# nrdD Anaerobic ribonucleoside-triphosphate reductase in Enterococcus faecalis

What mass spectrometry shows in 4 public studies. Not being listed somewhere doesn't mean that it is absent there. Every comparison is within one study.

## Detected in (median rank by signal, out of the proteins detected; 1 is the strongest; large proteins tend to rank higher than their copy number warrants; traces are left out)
cultured cells — #390 of 1700 (3 studies, 130 to 980)

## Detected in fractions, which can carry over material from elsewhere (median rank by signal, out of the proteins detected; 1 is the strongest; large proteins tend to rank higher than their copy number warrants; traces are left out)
cultured cells, soluble fraction — #440 of 1500 (1 study)

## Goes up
Enterococcus faecalis OG1RF cultures in BHI broth; 4 h vs 1 h after dilution into fresh BHI: 1.4-fold (n=3)